Proteins in immunodepleted blood plasma of control male Sprague Dawley rats at postnatal day 90

Blood plasma from untreated adult male Sprague Dawley rats, collected at postnatal day 90, serves as the control for a model of chronic non-bacterial prostate inflammation. Before digestion, the plasma was passed over an affinity column that removes the most abundant plasma proteins, such as albumin, immunoglobulins, transferrin and fibrinogen. The proteins were then measured by label-free mass spectrometry.

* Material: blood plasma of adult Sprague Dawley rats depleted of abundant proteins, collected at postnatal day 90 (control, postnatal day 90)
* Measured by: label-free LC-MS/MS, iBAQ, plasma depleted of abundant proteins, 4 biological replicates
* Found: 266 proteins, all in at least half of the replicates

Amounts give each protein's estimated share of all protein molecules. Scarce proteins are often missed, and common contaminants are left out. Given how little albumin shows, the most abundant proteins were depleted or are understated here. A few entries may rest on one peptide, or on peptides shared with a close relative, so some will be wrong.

| id | description | share (%) |
| --- | --- | --- |
| A1i3 | Alpha-1-inhibitor 3 | 5.4 |
| Alb | Albumin | 5 |
| Apoe | Apolipoprotein E | 5 |
| Q65ZS7 | Rat apolipoprotein E protein | 5 |
| LOC297568 | Murinoglobulin-1 | 4.8 |
| Mug1 | Murinoglobulin-1 | 4.3 |
| Mug2 | Murinoglobulin-2 | 4 |
| Ahsg | Alpha-2-HS-glycoprotein | 3.8 |
| Mug2 | Murinoglobulin-2 | 3.7 |
| A1m | Alpha-1-macroglobulin | 2.8 |
| G3V9J1 | Uncharacterized protein | 2.6 |
| Fga | Fga protein | 2.5 |
| Q9JMK6 | TED_complement domain-containing protein | 2.2 |
| Tf | Serotransferrin | 1.7 |
| Serpina3k | Serine protease inhibitor A3K | 1.6 |
| Serpina3c | Serine (or cysteine) proteinase inhibitor, clade A, member 3C | 1.6 |
| Apoc3 | Apolipoprotein C-III | 1.5 |
| C3 | Complement C3 | 1.4 |
| P09005 | Serine protease inhibitor 2.1 | 1.4 |
| Gsn | Gelsolin | 1.3 |
| LOC299282 | Serine protease inhibitor A3N | 1.3 |
| Serpina3l | Serine protease inhibitor A3L | 1.3 |
| Gc | Group specific component | 1.3 |
| Gc | Vitamin D-binding protein | 1.3 |
| Tf | Serotransferrin | 1.2 |
| Hpx | Hemopexin | 1.1 |
| Ttr | Transthyretin | 1.1 |
| Apoa1 | Apolipoprotein A-I | 1.1 |
| LOC299282 | Serine protease inhibitor A3N | 0.97 |
| Apoc3 | Apolipoprotein C-III | 0.95 |
| Saa4 | Serum amyloid A protein | 0.95 |
| Fgb | Fibrinogen beta chain | 0.86 |
| crp | Pentaxin | 0.77 |
| Serpina1 | Alpha-1-antiproteinase | 0.74 |
| Hbb | Globin a4 | 0.73 |
| Hbb | Hemoglobin subunit beta-1 | 0.73 |
| Fetub | Fetuin-B | 0.72 |
| Kng2 | Kininogen 1 | 0.66 |
| Cfb | B-factor, properdin | 0.66 |
| Q9ERD1 | Clusterin | 0.58 |
| Serpina3n | Serine protease inhibitor A3N | 0.55 |
| Serpina3m | Serine protease inhibitor A3M | 0.54 |
| E0A3N4 | Serpina3n-like protein | 0.47 |
| Clu | Clusterin | 0.46 |
| Itih4 | Inter alpha-trypsin inhibitor, heavy chain 4 | 0.4 |
| Cfb | Complement factor B | 0.4 |
| LOC100909605 | Serine protease inhibitor A3F-like | 0.38 |
| Plg | Plasminogen | 0.38 |
| Map1 | T-kininogen 1 | 0.33 |
| C4bpa | Complement component 4 binding protein, alpha | 0.32 |
| Apoa4 | Apolipoprotein A-IV | 0.31 |
| Q63581 | Cystatin kininogen-type domain-containing protein | 0.31 |
| P08932 | T-kininogen 2 | 0.3 |
| Kng1 | Kininogen-1 | 0.3 |
| Clu | Clusterin | 0.3 |
| Apoh | Beta-2-glycoprotein 1 | 0.3 |
| Pstk | Phosphoseryl-tRNA kinase | 0.3 |
| Apoc2 | Apolipoprotein C-II | 0.3 |
| Apoh | Apolipoprotein H | 0.27 |
| Q5FX35 | Alpha 2 macroglobulin cardiac isoform | 0.26 |
| Cp | Ceruloplasmin | 0.24 |
| Q5D1M8 | Alpha 2 macroglobulin cardiac isoform | 0.24 |
| Kng1 | Kininogen-1 | 0.23 |
| sap | Pentaxin | 0.23 |
| Itih3 | Inter-alpha-trypsin inhibitor heavy chain H3 | 0.2 |
| Apcs | Serum amyloid P-component | 0.19 |
| Itih2 | Inter-alpha-trypsin inhibitor heavy chain 2 | 0.19 |
| P11517 | Hemoglobin subunit beta-2 | 0.18 |
| 0 beta-2 globin | 0 beta-2 globin | 0.18 |
| LOC103694855 | Globin a1 | 0.18 |
| Hbb-b1 | Beta-glo | 0.18 |
| Q63011 | Zero beta-globin | 0.18 |
| Hbb-b1 | Beta globin minor gene | 0.18 |
| Hba-a2 | Globin c2 | 0.18 |
| C4a | Complement C4A | 0.18 |
| Q63030 | Rat alpha-smooth muscle actin mRNA | 0.18 |
| Hba1 | Hemoglobin subunit alpha-1/2 | 0.17 |
| LOC103689965 | Complement C4-like | 0.15 |
| Hp | Haptoglobin | 0.15 |
| Serpinf1 | Alpha-2 antiplasmin | 0.14 |
| Kng2l1 | Kng2 protein | 0.14 |
| Fgg | Fibrinogen gamma chain | 0.14 |
| C4a | Complement component 4, gene 1 | 0.14 |
| LOC103689965 | Complement C4-like | 0.14 |
| C4 | Complement C4 | 0.14 |
| Serpinf2 | RCG33981, isoform CRA_a | 0.14 |
| Igg-2a | Ig gamma-2A chain C region | 0.14 |
| C4b | Complement C4B (Chido blood group) | 0.13 |
| A2m | Alpha-2-macroglobulin | 0.13 |
| Crp | C-reactive protein | 0.13 |
| Il17rb | Interleukin 17 receptor B | 0.13 |
| LOC286987 | Hemiferrin | 0.12 |
| Q6LE95 | Kininogen | 0.12 |
| Apoc1 | Apolipoprotein C-I | 0.12 |
| Ces1c | Carboxylesterase 1C | 0.11 |
| Cfh | Cfh protein | 0.11 |
| B2m | Beta-2-microglobulin | 0.11 |
| RGD1306474 | Lysozyme f1 | 0.11 |
| LOC367586 | LOC367586 protein | 0.1 |
| LOC501233 | Carboxylic ester hydrolase | 0.1 |
| Hrg | Histidine-rich glycoprotein | 0.1 |
| Tpm4 | Tropomyosin alpha-4 chain | 0.099 |
| Cfi | Complement factor I | 0.098 |
| Serpinc1 | Serine (Or cysteine) peptidase inhibitor, clade C (Antithrombin), member 1 | 0.095 |
| Mbl1 | Mannose-binding protein A | 0.092 |
| Itih1 | Inter-alpha trypsin inhibitor, heavy chain 1 | 0.089 |
| Fmo4 | Dimethylaniline monooxygenase [N-oxide-forming] 4 | 0.089 |
| Ak9 | Adenylate kinase 9 | 0.087 |
| Apom | Apolipoprotein M | 0.084 |
| Kngk | K-kininogen | 0.083 |
| Calm1 | Calmodulin-1 | 0.08 |
| Tcaim | T-cell activation inhibitor, mitochondrial | 0.077 |
| Vtn | Vitronectin | 0.076 |
| Afm | Afm protein | 0.073 |
| Calm2 | Calmodulin-2 | 0.072 |
| Tnnc2 | Troponin C, skeletal muscle | 0.072 |
| Fn1 | Fibronectin | 0.071 |
| AABR07065814.2 | Ig-like domain-containing protein | 0.071 |
| M0RDW9 | Ig-like domain-containing protein | 0.07 |
| A0A0G2K3L1 | Ig-like domain-containing protein | 0.07 |
| M0RCK5 | Ig-like domain-containing protein | 0.07 |
| M0R5A0 | Ig-like domain-containing protein | 0.07 |
| A0A0G2JTJ7 | Ig-like domain-containing protein | 0.07 |
| M0RCC9 | Ig-like domain-containing protein | 0.07 |
| A0A0G2K8P1 | Ig-like domain-containing protein | 0.07 |
| A0A0G2K8C3 | Ig-like domain-containing protein | 0.07 |
| Orm1 | Alpha-1-acid glycoprotein | 0.069 |
| Alpl | Alkaline phosphatase, tissue-nonspecific isozyme | 0.069 |
| Alpl | Alkaline phosphatase | 0.069 |
| Actb | Beta-actin | 0.063 |
| Igh-1a | Ig gamma-2B chain C region | 0.062 |
| Rbp4 | Retinol-binding protein 4 | 0.058 |
| Tbx19 | T-box 19 (Predicted) | 0.058 |
| F2 | Prothrombin | 0.057 |
| Znf513 | Zinc finger protein 513 | 0.056 |
| A0A0G2JXP0 | Ig-like domain-containing protein | 0.053 |
| A0A0G2K2D9 | Ig-like domain-containing protein | 0.053 |
| Pacs1 | Phosphofurin acidic cluster sorting protein 1 | 0.05 |
| Cpn1 | Carboxypeptidase N catalytic chain | 0.048 |
| Agt | Angiotensinogen | 0.046 |
| Lsm4 | U6 snRNA-associated Sm-like protein LSm4 | 0.044 |
| M0RDF0 | Ig-like domain-containing protein | 0.042 |
| M0R9S8 | Ig-like domain-containing protein | 0.042 |
| M0R585 | Ig-like domain-containing protein | 0.042 |
| M0R3Q0 | Ig-like domain-containing protein | 0.042 |
| LOC498793 | LOC498793 protein | 0.042 |
| F5 | Coagulation factor V | 0.042 |
| Actg1 | Actin, cytoplasmic 2 | 0.042 |
| Actg2 | Actin, gamma-enteric smooth muscle | 0.042 |
| Acta2 | Actin, aortic smooth muscle | 0.042 |
| Acta1 | Actin, alpha skeletal muscle | 0.042 |
| F5 | Coagulation factor V | 0.039 |
| Scin | Scinderin | 0.035 |
| C7 | Complement C7 | 0.034 |
| Proz | Protein Z, vitamin K-dependent plasma glycoprotein | 0.034 |
| C1qa | Complement C1q subcomponent subunit A | 0.03 |
| Adic | Adiponectin c | 0.028 |
| Q99NC6 | Beta-actin FE-3 | 0.028 |
| Fam83h | Family with sequence similarity 83, member H | 0.028 |
| Gpx3 | Glutathione peroxidase | 0.027 |
| Q5UDQ9 | Liprin beta 2 | 0.025 |
| C5 | Complement C5 | 0.025 |
| Lpin1 | Lipin 1 | 0.025 |
| Lpin1 | Lipin 1 | 0.025 |
| RGD1309362 | Interferon-gamma-inducible GTPase Ifgga1 protein | 0.024 |
| Serpina6 | Corticosteroid-binding globulin | 0.023 |
| Apob | Apolipoprotein B-100 | 0.023 |
| Fcmr | Immunoglobulin mu Fc receptor | 0.022 |
| Q8R5K7 | Platelet complement factor H | 0.021 |
| Q63109 | Coagulation factor X | 0.021 |
| LOC100361907 | Cfh protein | 0.021 |
| LOC103694226 | Interferon-gamma-inducible GTPase Ifgga2 protein | 0.02 |
| Serpina7 | Thyroxine-binding globulin | 0.018 |
| Ecm1 | Extracellular matrix protein 1 | 0.018 |
| A1Z0K8 | Beta-actin | 0.018 |
| Ppfibp2 | PPFIA-binding protein 2 | 0.016 |
| Pros1 | Vitamin K-dependent protein S | 0.016 |
| Ambp | Protein AMBP | 0.015 |
| C1r | C1r protein | 0.015 |
| C1s | Complement C1s subcomponent | 0.015 |
| Cfhr4 | Complement factor H-related 4 | 0.014 |
| A0A0G2K099 | Uncharacterized protein | 0.014 |
| Slco1a6 | Solute carrier organic anion transporter family member 1A6 | 0.013 |
| Serpina4 | Kallistatin | 0.013 |
| Serpina5 | Serine (Or cysteine) peptidase inhibitor, clade A, member 5 | 0.013 |
| O88292 | Protein C inhibitor | 0.013 |
| RGD1564614 | Similar to complement factor H-related protein | 0.013 |
| Atp5f1a | ATP synthase F(1) complex subunit alpha, mitochondrial | 0.012 |
| Azgp1 | Alpha-2-glycoprotein 1, zinc | 0.012 |
| Azgp1 | Zinc-alpha-2-glycoprotein | 0.012 |
| F10 | Coagulation factor X | 0.012 |
| Klkb1 | Plasma kallikrein | 0.012 |
| Klkb1 | Kallikrein B, plasma 1 | 0.012 |
| F12 | Coagulation factor XII | 0.012 |
| Ces1d | Carboxylic ester hydrolase | 0.012 |
| Ces1d | Carboxylic ester hydrolase | 0.012 |
| Abcb9 | ABC-type oligopeptide transporter ABCB9 | 0.01 |
| Aplp2 | Amyloid-like protein 2 | 0.01 |
| Sod3 | Extracellular superoxide dismutase [Cu-Zn] | 0.0098 |
| C2 | Complement component C2 | 0.0094 |
| Meltf | Antigen p97 (Melanoma associated) identified by monoclonal antibodies 133.2 and 96.5 (Predicted) | 0.0081 |
| Mup4-ps8 | Lipocln_cytosolic_FA-bd_dom domain-containing protein | 0.0076 |
| Ddah2 | Putative hydrolase DDAH2 | 0.007 |
| Igfbp3 | Insulin-like growth factor-binding protein 3 | 0.0069 |
| Pgls | 6-phosphogluconolactonase | 0.0063 |
| F13a1 | Coagulation factor XIII A chain | 0.0062 |
| Gpld1 | Glycosylphosphatidylinositol specific phospholipase D1, isoform CRA_a | 0.0057 |
| Gsto1 | Glutathione S-transferase omega 1, isoform CRA_a | 0.0054 |
| Igh-6 | Igh-6 protein | 0.0053 |
| Pon1 | Serum paraoxonase/arylesterase 1 | 0.0051 |
| Gsto1 | Glutathione S-transferase omega-1 | 0.005 |
| Prr32 | Proline-rich 32 | 0.0048 |
| LOC501233 | Carboxylesterase 1F | 0.0047 |
| Cpb2 | Carboxypeptidase B2 | 0.0045 |
| Mtmr6 | Phosphatidylinositol-3,5-bisphosphate 3-phosphatase MTMR6 | 0.0045 |
| P20759 | Ig gamma-1 chain C region | 0.0042 |
| LOC360919 | Similar to alpha-fetoprotein | 0.0042 |
| LC11 | Alpha-2u globulin | 0.0039 |
| Q63220 | Alpha 2u-globulin | 0.0039 |
| C9 | Complement component C9 | 0.0038 |
| Ces1e | Carboxylesterase 1E | 0.0037 |
| C8a | Complement C8 alpha chain | 0.0036 |
| Q9QWQ2 | Rat (wistar) alpha-2u globulin mRNA | 0.0034 |
| LOC298111 | Alpha2u globulin | 0.0034 |
| F13b | Coagulation factor XIII B chain | 0.0034 |
| Igfbp5 | Insulin-like growth factor-binding protein 5 | 0.0034 |
| Q6TXE2 | LINE-1 retrotransposable element ORF1 protein | 0.0034 |
| Ighm | Immunoglobulin heavy constant mu | 0.0033 |
| Ighm | Immunoglobulin heavy constant mu | 0.0033 |
| Ryk | Receptor-like tyrosine kinase | 0.0032 |
| Ryk | Protein kinase-related protein | 0.0032 |
| C8b | Complement component C8 beta chain | 0.0032 |
| Ces1f | Carboxylic ester hydrolase | 0.0032 |
| Ces1f | Carboxylic ester hydrolase | 0.0032 |
| Q63010 | Liver carboxylesterase B-1 | 0.0032 |
| P02761 | Major urinary protein | 0.0031 |
| LOC298109 | Alpha-2u globulin PGCL2 | 0.0031 |
| RGD1566134 | Similar to alpha-2u globulin PGCL2 | 0.0031 |
| RGD1566134 | Alpha-2u globulin | 0.0031 |
| Mup4 | Major urinary protein 4 | 0.0031 |
| LOC259244 | Alpha-2u globulin PGCL3 | 0.0031 |
| Igfbp5 | Insulin-like growth factor-binding protein 5 | 0.0031 |
| Ighg | Ighg protein | 0.0031 |
| F13b | Coagulation factor XIII B chain | 0.0031 |
| Atp2c2 | Calcium-transporting ATPase | 0.0031 |
| C1qc | Complement C1q subcomponent subunit C | 0.003 |
| C1qc | Complement C1q subcomponent subunit C | 0.003 |
| Adib | Adiponectin b | 0.0028 |
| C1qb | Adiponectin a | 0.0027 |
| Atp2c2 | Calcium-transporting ATPase | 0.0027 |
| Uty | [histone H3]-trimethyl-L-lysine(27) demethylase | 0.0025 |
| C8g | Complement C8 gamma chain | 0.0025 |
| C5 | Complement C5 | 0.0024 |
| Serpina10 | Protein Z-dependent protease inhibitor | 0.0022 |
| Mup5 | Lipocln_cytosolic_FA-bd_dom domain-containing protein | 0.0016 |
| Mup5 | Lipocln_cytosolic_FA-bd_dom domain-containing protein | 0.0015 |
| Myo18b | Myosin XVIIIb | 0.0015 |
| C6 | Complement component C6 | 0.0014 |
| Inhca | LRRGT00161 | 0.0012 |
| Vnn3 | Similar to Vanin-3 (Predicted) | 0.00082 |
| RGD1310507 | Similar to RIKEN cDNA 1300017J02 | 0.00077 |
| Icoslg | Inducible T-cell co-stimulator ligand | 0.00057 |
| Hspa5 | Endoplasmic reticulum chaperone BiP | 0.00043 |
| Q5D178 | Alpha 2 macroglobulin cardiac isoform | 0.0004 |
| Thbs1 | Thrombospondin 1 | 0.00036 |
| Thbs1 | Thrombospondin 1 | 0.00036 |

The top of the list is dominated by rodent protease inhibitors: alpha-1-inhibitor 3, the murinoglobulins and several serpin A3 family members. Apolipoprotein E and fetuin-A are also near the top. Because the depletion column removes albumin, immunoglobulins, transferrin and fibrinogen unevenly, these proteins rank lower here than in whole plasma.